Title: Proteins in abundant-protein-depleted serum from healthy adult men (1 to 352 of 1057)

Serum was collected from healthy adult men who served as controls in a study of psoriasis and cardiovascular risk. Before analysis, each serum was passed over an immunoaffinity column that removes 14 of the most abundant blood proteins, including albumin, immunoglobulins, transferrin and complement C3. This lets the mass spectrometer detect less plentiful proteins. Peptides were labelled with isobaric tandem mass tags and measured together.

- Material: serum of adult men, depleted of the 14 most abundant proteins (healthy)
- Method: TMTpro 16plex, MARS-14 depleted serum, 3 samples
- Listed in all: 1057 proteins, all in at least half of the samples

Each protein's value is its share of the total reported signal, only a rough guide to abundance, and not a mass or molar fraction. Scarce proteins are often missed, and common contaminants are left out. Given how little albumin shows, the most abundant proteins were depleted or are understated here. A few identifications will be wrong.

- C3: 8.3%
- APOB: 6%
- C4A: 3.7%
- ALB: 3.5%
- GC: 2.5%
- HPX: 2.4%
- CFH: 2.1%
- CP: 2%
- FN1: 2%
- ITIH4: 1.8%
- SERPINC1: 1.5%
- KNG1: 1.4%
- C5: 1.4%
- SERPING1: 1.4%
- ITIH2: 1.3%
- PLG: 1.3%
- SERPINA3: 1.2%
- RBP4: 1.2%
- CFB: 1.1%
- ITIH1: 1.1%
- AFM: 1.1%
- C4BPA: 0.99%
- HRG: 0.9%
- AGT: 0.83%
- AHSG: 0.82%
- F2: 0.8%
- A1BG: 0.79%
- CFI: 0.7%
- VTN: 0.7%
- C2: 0.68%
- APOH: 0.67%
- GSN: 0.66%
- C1S: 0.65%
- C6: 0.65%
- CLU: 0.63%
- F5: 0.6%
- C8A: 0.6%
- C7: 0.57%
- AZGP1: 0.56%
- SERPIND1: 0.55%
- AMBP: 0.55%
- ITIH3: 0.55%
- C1R: 0.55%
- SERPINA4: 0.54%
- VWF: 0.52%
- APOA4: 0.52%
- LUM: 0.51%
- KLKB1: 0.5%
- A2M: 0.48%
- SERPINA7: 0.46%
- GPLD1: 0.42%
- C9: 0.42%
- ATRN: 0.41%
- SERPINF1: 0.41%
- SERPINA1: 0.36%
- CPB2: 0.33%
- C8B: 0.32%
- CNDP1: 0.32%
- F13B: 0.31%
- SERPINF2: 0.31%
- IGFALS: 0.3%
- CPN2: 0.28%
- SERPINA6: 0.28%
- TF: 0.27%
- APOA1: 0.27%
- FCGBP: 0.26%
- C4BPB: 0.26%
- COL6A3: 0.25%
- HABP2: 0.24%
- CA1: 0.24%
- FCN3: 0.24%
- PON1: 0.24%
- PROS1: 0.24%
- ECM1: 0.24%
- BCHE: 0.23%
- CLEC3B: 0.22%
- PROZ: 0.22%
- C1QB: 0.21%
- TNXB: 0.21%
- APCS: 0.21%
- C4B: 0.2%
- F11: 0.2%
- MST1: 0.19%
- MYH6: 0.19%
- C8G: 0.19%
- LBP: 0.19%
- F10: 0.18%
- THBS1: 0.18%
- FBLN1: 0.18%
- BTD: 0.17%
- F13A1: 0.17%
- CFP: 0.17%
- IGHM: 0.17%
- HP: 0.17%
- F12: 0.16%
- ANPEP: 0.16%
- LRP1: 0.16%
- CD5L: 0.16%
- NCAM1: 0.16%
- LRG1: 0.16%
- CETP: 0.15%
- CPN1: 0.15%
- ACTB: 0.15%
- PPBP: 0.15%
- LPA: 0.15%
- TGFBI: 0.15%
- MASP1: 0.15%
- LCP1: 0.14%
- PGLYRP2: 0.14%
- PROC: 0.14%
- SHBG: 0.14%
- CHL1: 0.14%
- IGF2R: 0.14%
- PRG4: 0.13%
- PF4: 0.13%
- GPX3: 0.13%
- DBH: 0.13%
- APOC3: 0.13%
- SELENOP: 0.13%
- PRDX2: 0.12%
- F9: 0.12%
- MRC1: 0.12%
- PI16: 0.12%
- MAN2A1: 0.12%
- CD109: 0.12%
- VCAM1: 0.12%
- HSPG2: 0.12%
- PCYOX1: 0.11%
- FETUB: 0.11%
- MAN1A1: 0.11%
- TTR: 0.11%
- SERPINA5: 0.11%
- IGFBP3: 0.11%
- CNTN1: 0.11%
- HSPA5: 0.1%
- CDH5: 0.1%
- CFHR1: 0.1%
- SERPINA10: 0.1%
- MCAM: 0.1%
- EFEMP1: 0.097%
- APOE: 0.097%
- MINPP1: 0.097%
- HSP90B1: 0.095%
- NRP1: 0.095%
- CFD: 0.094%
- CFHR5: 0.094%
- C1RL: 0.093%
- LTF: 0.091%
- COMP: 0.09%
- CACNA2D1: 0.089%
- FCN2: 0.087%
- HGFAC: 0.087%
- FUCA2: 0.087%
- QSOX1: 0.086%
- PLTP: 0.084%
- CDH13: 0.083%
- VCL: 0.083%
- KIT: 0.082%
- LDHB: 0.082%
- TNC: 0.081%
- MBL2: 0.08%
- ADAMTS13: 0.079%
- SPARCL1: 0.079%
- GGH: 0.077%
- APMAP: 0.077%
- CTSD: 0.077%
- CD14: 0.076%
- MASP2: 0.076%
- C1QA: 0.075%
- MMP2: 0.075%
- PZP: 0.074%
- SPARC: 0.073%
- TLN1: 0.072%
- HYOU1: 0.071%
- MMRN1: 0.07%
- PCSK9: 0.07%
- TFRC: 0.069%
- IL1RAP: 0.069%
- LTA4H: 0.069%
- FGA: 0.068%
- SELENBP1: 0.068%
- ANGPTL3: 0.068%
- SLC3A2: 0.068%
- LTBP1: 0.068%
- CDH2: 0.067%
- LAMA2: 0.066%
- ENPP2: 0.066%
- PCOLCE: 0.066%
- CR2: 0.065%
- APP: 0.065%
- ALDOB: 0.065%
- IGHA1: 0.065%
- COL18A1: 0.065%
- C1QC: 0.064%
- CD163: 0.063%
- ICAM2: 0.062%
- CRTAC1: 0.061%
- CA2: 0.06%
- ART3: 0.059%
- ENG: 0.059%
- CNTN3: 0.058%
- LAMB1: 0.058%
- CD44: 0.058%
- POSTN: 0.058%
- PTPRC: 0.057%
- SELL: 0.057%
- ANG: 0.057%
- ALCAM: 0.057%
- CD55: 0.057%
- LYZ: 0.057%
- LYVE1: 0.057%
- APOA2: 0.057%
- FLNA: 0.056%
- CTBS: 0.056%
- BLVRB: 0.056%
- LGALS3BP: 0.055%
- FCGR3B: 0.055%
- CLSTN1: 0.053%
- OLFM1: 0.053%
- ADIPOQ: 0.052%
- PON3: 0.052%
- NAGLU: 0.052%
- HBB: 0.051%
- MEGF8: 0.051%
- HEG1: 0.051%
- FUCA1: 0.051%
- ITGB1: 0.051%
- MYH9: 0.051%
- EGFR: 0.05%
- CFHR2: 0.049%
- DPP4: 0.049%
- TALDO1: 0.049%
- FABP1: 0.049%
- PTPRF: 0.048%
- PRDX1: 0.048%
- ACTN1: 0.047%
- Immunoglobulin kappa light chain (P0DOX7): 0.047%
- ALDOA: 0.047%
- PCDH12: 0.046%
- P4HB: 0.046%
- PVR: 0.045%
- B3GNT2: 0.045%
- ENPEP: 0.044%
- OAF: 0.044%
- ENO1: 0.044%
- PSAP: 0.044%
- RNASE4: 0.043%
- S100A9: 0.043%
- MMP9: 0.043%
- GP5: 0.043%
- CALR: 0.043%
- ERAP2: 0.043%
- THBS4: 0.043%
- ERAP1: 0.042%
- APOL1: 0.042%
- FGFR1: 0.042%
- NID1: 0.042%
- FAM20C: 0.041%
- PTPRS: 0.041%
- B2M: 0.041%
- DSG2: 0.041%
- FTL: 0.041%
- FLT4: 0.041%
- ADGRF5: 0.041%
- ABI3BP: 0.041%
- DAG1: 0.041%
- CST3: 0.04%
- CAT: 0.04%
- ADA2: 0.04%
- NCAM2: 0.04%
- LAMC1: 0.04%
- MET: 0.038%
- IGLL5: 0.038%
- APOC1: 0.038%
- PKM: 0.037%
- GAPDH: 0.037%
- H6PD: 0.037%
- IGHG3: 0.037%
- CES1: 0.037%
- APOD: 0.037%
- TPM1: 0.037%
- GP1BA: 0.037%
- PAM: 0.037%
- CSF1R: 0.036%
- AMY1A: 0.036%
- NOMO2: 0.035%
- APOF: 0.035%
- COL6A1: 0.035%
- MMRN2: 0.035%
- BMP1: 0.035%
- CRISP3: 0.035%
- RNASET2: 0.034%
- F7: 0.034%
- FBN1: 0.034%
- PLA2G7: 0.034%
- HBA1: 0.034%
- PKHD1L1: 0.033%
- RELN: 0.033%
- PLXDC2: 0.033%
- SEMA4B: 0.033%
- CNTN4: 0.033%
- TPI1: 0.032%
- ICAM1: 0.032%
- ADAMTSL2: 0.032%
- NEO1: 0.032%
- PTPRZ1: 0.032%
- IGFBP2: 0.032%
- GOT1: 0.031%
- PEPD: 0.031%
- MYL3: 0.031%
- PRDX6: 0.03%
- GDI2: 0.03%
- S100A8: 0.03%
- PECAM1: 0.03%
- PTPRJ: 0.03%
- F8: 0.029%
- PRKCSH: 0.029%
- SOD2: 0.029%
- PRG2: 0.029%
- TIMP2: 0.029%
- CDH6: 0.029%
- GSTO1: 0.029%
- ORM2: 0.028%
- CFHR3: 0.028%
- PM20D1: 0.028%
- MMP3: 0.028%
- PTPRG: 0.028%
- VCAN: 0.028%
- COLEC11: 0.027%
- FSTL1: 0.027%
- HSPA1B: 0.027%
- PDIA3: 0.027%
- MAN2A2: 0.027%
- PNP: 0.027%
- PEBP4: 0.027%
- VNN1: 0.027%
- CADM1: 0.026%
- CTSF: 0.026%
- ACO2: 0.026%
- IGHG1: 0.026%
- MYOC: 0.026%
- GNPTG: 0.026%
- CD93: 0.026%
- SLC25A4: 0.026%
- NOTCH2: 0.026%
- TPM4: 0.026%
- RECK: 0.026%
- CTSB: 0.026%
- IGFBP1: 0.026%
- SSC5D: 0.026%
- COL1A1: 0.026%
- ATP5F1A: 0.025%

Values are each protein's share of the total signal, not absolute amounts. Complement components, apolipoprotein B-100, hemopexin, vitamin D-binding protein and inter-alpha-trypsin inhibitor chains lead the list, as expected for depleted serum. Complement C3 and albumin still rank near the top, which shows that depletion of these targets was incomplete. Intracellular proteins such as moesin and leukotriene A-4 hydrolase sit far lower and may come from platelets or leukocytes during clotting.